# At2g14110, At2g14110, Arabidopsis thaliana

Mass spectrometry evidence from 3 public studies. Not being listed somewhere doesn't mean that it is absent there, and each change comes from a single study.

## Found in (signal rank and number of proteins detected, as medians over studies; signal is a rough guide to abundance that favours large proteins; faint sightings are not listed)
- whole plant: #2300 of 10000 (1 study)
- seed: #3600 of 7800 (1 study)

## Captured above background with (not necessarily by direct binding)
- anti-GFP pull-downs from Arabidopsis thaliana seedlings; GFP-FREE1 pull-down vs GFP alone: quantified only in GFP-FREE1 (n=3)